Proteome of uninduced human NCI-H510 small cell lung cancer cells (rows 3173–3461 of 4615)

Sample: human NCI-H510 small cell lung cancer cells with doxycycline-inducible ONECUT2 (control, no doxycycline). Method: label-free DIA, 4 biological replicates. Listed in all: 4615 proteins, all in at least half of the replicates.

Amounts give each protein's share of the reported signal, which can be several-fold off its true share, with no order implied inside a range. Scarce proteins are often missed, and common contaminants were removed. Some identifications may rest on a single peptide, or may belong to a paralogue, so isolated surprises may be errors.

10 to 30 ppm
- FKBP7, Peptidyl-prolyl cis-trans isomerase FKBP7
- ORC3, Origin recognition complex subunit 3
- POU2F1, POU domain, class 2, transcription factor 1
- PPP4R1, Serine/threonine-protein phosphatase 4 regulatory subunit 1
- PRMT6, Protein arginine N-methyltransferase 6

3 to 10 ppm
- AAGAB, Alpha- and gamma-adaptin-binding protein p34
- ABI2, Abl interactor 2
- ACAP2, Arf-GAP with coiled-coil, ANK repeat and PH domain-containing protein 2
- ACIN1, Apoptotic chromatin condensation inducer in the nucleus
- ACTN1, Alpha-actinin-1
- ADD1, Alpha-adducin
- ADK, Adenosine kinase
- ADO, 2-aminoethanethiol dioxygenase
- AHCYL2, Adenosylhomocysteinase 3
- AHDC1, Transcription factor Gibbin
- AK4, Adenylate kinase 4, mitochondrial
- ALDH7A1, Alpha-aminoadipic semialdehyde dehydrogenase
- ALG1, Chitobiosyldiphosphodolichol beta-mannosyltransferase
- ALG10/ALG10B, Dol-P-Glc:Glc(2)Man(9)GlcNAc(2)-PP-Dol alpha-1,2-glucosyltransferase
- ALG6, Dolichyl pyrophosphate Man9GlcNAc2 alpha-1,3-glucosyltransferase
- ALKBH7, Alpha-ketoglutarate-dependent dioxygenase alkB homolog 7, mitochondrial
- ANKZF1, tRNA endonuclease ANKZF1
- AP1M2, AP-1 complex subunit mu-2
- AP1S1, AP-1 complex subunit sigma-1A
- APIP, Methylthioribulose-1-phosphate dehydratase
- ARFGEF3, Brefeldin A-inhibited guanine nucleotide-exchange protein 3
- ARIH2, E3 ubiquitin-protein ligase ARIH2
- AS3MT, Arsenite methyltransferase
- ASH2L, Set1/Ash2 histone methyltransferase complex subunit ASH2
- ATP1B3, Sodium/potassium-transporting ATPase subunit beta-3
- AUH, Methylglutaconyl-CoA hydratase, mitochondrial
- AURKA, Aurora kinase A
- BCL10, B-cell lymphoma/leukemia 10
- BCL7C, B-cell CLL/lymphoma 7 protein family member C
- BIRC6, Dual E2 ubiquitin-conjugating enzyme/E3 ubiquitin-protein ligase BIRC6
- BOLA1, BolA-like protein 1
- BOP1, Ribosome biogenesis protein BOP1
- BUD23, 18S rRNA (guanine-N(7))-methyltransferase
- C17orf75, Protein Njmu-R1
- C1orf159, Uncharacterized protein C1orf159
- C3, Complement C3
- C5orf24, UPF0461 protein C5orf24
- CADPS, Calcium-dependent secretion activator 1
- CANT1, Soluble calcium-activated nucleotidase 1
- CBFB, Core-binding factor subunit beta
- CCNH, Cyclin-H
- CDK2, Cyclin-dependent kinase 2
- CDK5, Cyclin-dependent kinase 5
- CDK5RAP3, CDK5 regulatory subunit-associated protein 3
- CDS2, Phosphatidate cytidylyltransferase 2
- CERT1, Ceramide transfer protein
- CFDP1, Craniofacial development protein 1
- CHAF1A, Chromatin assembly factor 1 subunit A
- CHEK2, Serine/threonine-protein kinase Chk2
- CHLSN, Protein cholesin
- CHM, Rab proteins geranylgeranyltransferase component A 1
- CHUK, Inhibitor of nuclear factor kappa-B kinase subunit alpha
- CKS1B, Cyclin-dependent kinases regulatory subunit 1
- CMIP, C-Maf-inducing protein
- COA6, Cytochrome c oxidase assembly factor 6 homolog
- CPPED1, Serine/threonine-protein phosphatase CPPED1
- CRELD2, Protein disulfide isomerase CRELD2
- CRIP2, Cysteine-rich protein 2
- CUL7, Cullin-7
- DACH1, Dachshund homolog 1
- DBI, Acyl-CoA-binding protein
- DBR1, Lariat debranching enzyme
- DCLK1, Serine/threonine-protein kinase DCLK1
- DCP1A, mRNA-decapping enzyme 1A
- DCTN5, Dynactin subunit 5
- DDRGK1, DDRGK domain-containing protein 1
- DDX59, Probable ATP-dependent RNA helicase DDX59
- DHX40, Probable ATP-dependent RNA helicase DHX40
- DIAPH3, Protein diaphanous homolog 3
- DICER1, Endoribonuclease Dicer
- DLG1, Disks large homolog 1
- DLG5, Disks large homolog 5
- DLGAP5, Disks large-associated protein 5
- DNAJB6, DnaJ homolog subfamily B member 6
- DYNC2I2, Cytoplasmic dynein 2 intermediate chain 2
- DYNLL2, Dynein light chain 2, cytoplasmic
- DYRK1A/DYRK1B, Dual specificity tyrosine-phosphorylation-regulated kinase 1A
- EDF1, Endothelial differentiation-related factor 1
- EIF4A2, Eukaryotic initiation factor 4A-II
- EIF4G2, Eukaryotic translation initiation factor 4 gamma 2
- ELL, RNA polymerase II elongation factor ELL
- EMC6, ER membrane protein complex subunit 6
- ENAH, Protein enabled homolog
- EPN1, Epsin-1
- ESYT2, Extended synaptotagmin-2
- FAM120C, Constitutive coactivator of PPAR-gamma-like protein 2
- FAM241B, Protein FAM241B
- FAM91A1, Protein FAM91A1
- FCF1, rRNA-processing protein FCF1 homolog
- FERMT2, Fermitin family homolog 2
- FIS1, Mitochondrial fission 1 protein
- FLOT1, Flotillin-1
- FNBP4, Formin-binding protein 4
- FNTB, Protein farnesyltransferase subunit beta
- FRA10AC1, Protein FRA10AC1
- GDAP2, Ganglioside-induced differentiation-associated protein 2
- GET4, Golgi to ER traffic protein 4 homolog
- GID8, Glucose-induced degradation protein 8 homolog
- GIGYF2, GRB10-interacting GYF protein 2
- GINS4, DNA replication complex GINS protein SLD5
- GMPR2, GMP reductase 2
- GNG10, Guanine nucleotide-binding protein G(I)/G(S)/G(O) subunit gamma-10
- GOLGA7, Golgin subfamily A member 7
- GON7, EKC/KEOPS complex subunit GON7
- GORASP2, Golgi reassembly-stacking protein 2
- GSR, Glutathione reductase, mitochondrial
- GTPBP10, GTP-binding protein 10
- GTPBP4, GTP-binding protein 4
- GYG1, Glycogenin-1
- GYS1, Glycogen [starch] synthase, muscle
- HACL1, 2-hydroxyacyl-CoA lyase 1
- HDDC3, Guanosine-3',5'-bis(diphosphate) 3'-pyrophosphohydrolase MESH1
- HDGFL2, Hepatoma-derived growth factor-related protein 2
- HERC2, E3 ubiquitin-protein ligase HERC2
- HEXIM1, Protein HEXIM1
- HSP90AB4P, Putative heat shock protein HSP 90-beta 4
- HTT, Huntingtin
- HYPK, Huntingtin-interacting protein K
- IDH3G, Isocitrate dehydrogenase [NAD] subunit gamma, mitochondrial
- INTS14, Integrator complex subunit 14
- INTS4, Integrator complex subunit 4
- ISG20L2, Interferon-stimulated 20 kDa exonuclease-like 2
- JPT1, Jupiter microtubule associated homolog 1
- KAT14, Cysteine-rich protein 2-binding protein
- KCMF1, E3 ubiquitin-protein ligase KCMF1
- KCTD5, BTB/POZ domain-containing protein KCTD5
- KDM6B, Lysine-specific demethylase 6B
- KIF14, Kinesin-like protein KIF14
- KIF20A, Kinesin-like protein KIF20A
- KIF21A, Kinesin-like protein KIF21A
- KMT5C, Histone-lysine N-methyltransferase KMT5C
- KRR1, KRR1 small subunit processome component homolog
- LAMC1, Laminin subunit gamma-1
- LIG4, DNA ligase 4
- LIMS1, LIM and senescent cell antigen-like-containing domain protein 1
- LIN7A, Protein lin-7 homolog A
- LMCD1, LIM and cysteine-rich domains protein 1
- LRCH3, DISP complex protein LRCH3
- LYSMD2, LysM and putative peptidoglycan-binding domain-containing protein 2
- MALT1, Mucosa-associated lymphoid tissue lymphoma translocation protein 1
- MAP2K4, Dual specificity mitogen-activated protein kinase kinase 4
- MAP2K7, Dual specificity mitogen-activated protein kinase kinase 7
- MAP7D1, MAP7 domain-containing protein 1
- MCU, Calcium uniporter protein, mitochondrial
- MDC1, Mediator of DNA damage checkpoint protein 1
- MECP2, Methyl-CpG-binding protein 2
- MED21, Mediator of RNA polymerase II transcription subunit 21
- MED8, Mediator of RNA polymerase II transcription subunit 8
- MEST, Mesoderm-specific transcript homolog protein
- METTL16, RNA N(6)-adenosine-methyltransferase METTL16
- MFF, Mitochondrial fission factor
- MICOS13, MICOS complex subunit MIC13
- MLH1, DNA mismatch repair protein Mlh1
- MLLT1, Protein ENL
- MMTAG2, Multiple myeloma tumor-associated protein 2
- MPI, Mannose-6-phosphate isomerase
- MRPL20, Large ribosomal subunit protein bL20m
- MRPL34, Large ribosomal subunit protein bL34m
- NCAPH2, Condensin-2 complex subunit H2
- NCKIPSD, NCK-interacting protein with SH3 domain
- NDUFA10, NADH dehydrogenase [ubiquinone] 1 alpha subcomplex subunit 10, mitochondrial
- NDUFAF5, Arginine-hydroxylase NDUFAF5, mitochondrial
- NEBL, Nebulette
- NFU1, NFU1 iron-sulfur cluster scaffold homolog, mitochondrial
- NHERF2, Na(+)/H(+) exchange regulatory cofactor NHE-RF2
- NKAP, NF-kappa-B-activating protein
- NMD3, 60S ribosomal export protein NMD3
- NOL3, Nucleolar protein 3
- NOL6, Nucleolar protein 6
- NOP2, 28S rRNA (cytosine(4447)-C(5))-methyltransferase
- NUDT2, Bis(5'-nucleosyl)-tetraphosphatase [asymmetrical]
- NUDT9, ADP-ribose pyrophosphatase, mitochondrial
- ORC5, Origin recognition complex subunit 5
- ORC6, Origin recognition complex subunit 6
- OSBPL2, Oxysterol-binding protein-related protein 2
- OSGEPL1, tRNA N6-adenosine threonylcarbamoyltransferase, mitochondrial
- PACSIN1, Protein kinase C and casein kinase substrate in neurons protein 1
- PAX9, Paired box protein Pax-9
- PCBD2, Pterin-4-alpha-carbinolamine dehydratase 2
- PCBP4, Poly(rC)-binding protein 4
- PDCL, Phosducin-like protein
- PDIA5, Protein disulfide-isomerase A5
- PEG10, Retrotransposon-derived protein PEG10
- PEX1, Peroxisomal ATPase PEX1
- PEX5L, PEX5-related protein
- PHKG2, Phosphorylase b kinase gamma catalytic chain, liver/testis isoform
- PHYHIP/PHYHIPL, Phytanoyl-CoA hydroxylase-interacting protein
- PIAS4, E3 SUMO-protein ligase PIAS4
- PLCH1, 1-phosphatidylinositol 4,5-bisphosphate phosphodiesterase eta-1
- PLK1, Serine/threonine-protein kinase PLK1
- PNKD, Probable thioesterase PNKD
- PNMA5, Paraneoplastic antigen-like protein 5
- POFUT2, GDP-fucose protein O-fucosyltransferase 2
- POLE4, DNA polymerase epsilon subunit 4
- PPP1R1B, Protein phosphatase 1 regulatory subunit 1B
- PRMT3, Protein arginine N-methyltransferase 3
- PSMC5, 26S proteasome regulatory subunit 8
- PTPRM/PTPRK, Receptor-type tyrosine-protein phosphatase mu
- PTRH1, Peptidyl-tRNA hydrolase
- QPCTL, Glutaminyl-peptide cyclotransferase-like protein
- QSOX1, Sulfhydryl oxidase 1
- RAB29, Ras-related protein Rab-7L1
- RAB5B, Ras-related protein Rab-5B
- RABEP2, Rab GTPase-binding effector protein 2
- RAD51C, DNA repair protein RAD51 homolog 3
- RHOB, Rho-related GTP-binding protein RhoB
- RHOC, Rho-related GTP-binding protein RhoC
- RMND1, Required for meiotic nuclear division protein 1 homolog
- RNF138, E3 ubiquitin-protein ligase RNF138
- RPL36A, Large ribosomal subunit protein eL42
- RPP14, Ribonuclease P protein subunit p14
- RPS27L, Ribosomal protein eS27-like
- RPS6KB1, Ribosomal protein S6 kinase beta-1
- RPTOR, Regulatory-associated protein of mTOR
- SCAF1, Splicing factor, arginine/serine-rich 19
- SCAF11, Protein SCAF11
- SCAMP3, Secretory carrier-associated membrane protein 3
- SEPTIN10, Septin-10
- SKI, Ski oncogene
- SKIC2, Superkiller complex protein 2
- SKP1, S-phase kinase-associated protein 1
- SLC16A1, Monocarboxylate transporter 1
- SLC1A4, Neutral amino acid transporter A
- SLC25A19, Mitochondrial thiamine pyrophosphate carrier
- SLC7A5, Large neutral amino acids transporter small subunit 1
- SLU7, Pre-mRNA-splicing factor SLU7
- SMARCD1, SWI/SNF-related matrix-associated actin-dependent regulator of chromatin subfamily D member 1
- SNF8, Vacuolar-sorting protein SNF8
- SNTB1, Beta-1-syntrophin
- SNTB2, Beta-2-syntrophin
- SOX2, Transcription factor SOX-2
- SPG21, Maspardin
- SPPL2A, Signal peptide peptidase-like 2A
- SRSF2, Serine/arginine-rich splicing factor 2
- STAT5B, Signal transducer and activator of transcription 5B
- STK3, Serine/threonine-protein kinase 3
- STK4, Serine/threonine-protein kinase 4
- STX12, Syntaxin-12
- STX1A, Syntaxin-1A
- STX4, Syntaxin-4
- STXBP1, Syntaxin-binding protein 1
- TAF5, Transcription initiation factor TFIID subunit 5
- TAF8, Transcription initiation factor TFIID subunit 8
- TASOR, Protein TASOR
- TATDN1, Deoxyribonuclease TATDN1
- TBC1D13, TBC1 domain family member 13
- TCF20, Transcription factor 20
- TEAD1/TEAD4/TEAD3, Transcriptional enhancer factor TEF-1
- TENM3, Teneurin-3
- TGFBI, Transforming growth factor-beta-induced protein ig-h3
- TGOLN2, Trans-Golgi network integral membrane protein 2
- TIAL1, Nucleolysin TIAR
- TM7SF3, Transmembrane 7 superfamily member 3
- TMEM165, Putative divalent cation/proton antiporter TMEM165
- TMEM70, Transmembrane protein 70, mitochondrial
- TOR1AIP2, Torsin-1A-interacting protein 2
- TPRKB, EKC/KEOPS complex subunit TPRKB
- TRAPPC6A, Trafficking protein particle complex subunit 6A
- TRIM24, Transcription intermediary factor 1-alpha
- TRIM27, Zinc finger protein RFP
- TRIO, Triple functional domain protein
- TTC27, Tetratricopeptide repeat protein 27
- TUBGCP3, Gamma-tubulin complex component 3
- TUSC3, Dolichyl-diphosphooligosaccharide--protein glycosyltransferase subunit TUSC3
- UAP1L1, UDP-N-acetylhexosamine pyrophosphorylase-like protein 1
- UBE2E1/UBE2E3/UBE2E2, Ubiquitin-conjugating enzyme E2 E1
- UBIAD1, UbiA prenyltransferase domain-containing protein 1
- UBL4A, Ubiquitin-like protein 4A
- UBLCP1, Ubiquitin-like domain-containing CTD phosphatase 1
- UQCR11, Cytochrome b-c1 complex subunit 10
- USF1, Upstream stimulatory factor 1
- USP19, Ubiquitin carboxyl-terminal hydrolase 19
- VWA1, von Willebrand factor A domain-containing protein 1
- WAPL, Wings apart-like protein homolog
- WARS1, Tryptophan--tRNA ligase, cytoplasmic
- WDFY1, WD repeat and FYVE domain-containing protein 1
- XRCC4, DNA repair protein XRCC4
- YTHDF3, YTH domain-containing family protein 3
- ZFPM2, Zinc finger protein ZFPM2
- ZNF318, Zinc finger protein 318
- ZNF451, E3 SUMO-protein ligase ZNF451
- ZNF740, Zinc finger protein 740
- ZNF787, Zinc finger protein 787
- ZW10, Centromere/kinetochore protein zw10 homolog